# tRNA-uridine aminocarboxypropyltransferase (PA14_46020) in Pseudomonas aeruginosa

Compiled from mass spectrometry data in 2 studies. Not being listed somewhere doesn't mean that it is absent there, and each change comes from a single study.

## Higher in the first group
- Pseudomonas aeruginosa UCBPP-PA14 cells in MOPS minimal medium; nutrient-replete growth vs 48 h nitrogen starvation: 1.7-fold (n=4)

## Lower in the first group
- Pseudomonas aeruginosa UCBPP-PA14 cells in MOPS minimal medium; 24 h carbon starvation (after nitrogen starvation) vs 48 h nitrogen starvation: 1.9-fold (n=4)
- Pseudomonas aeruginosa PA14 liquid cultures; 10 h vs 1 h of growth: 2-fold (n=4)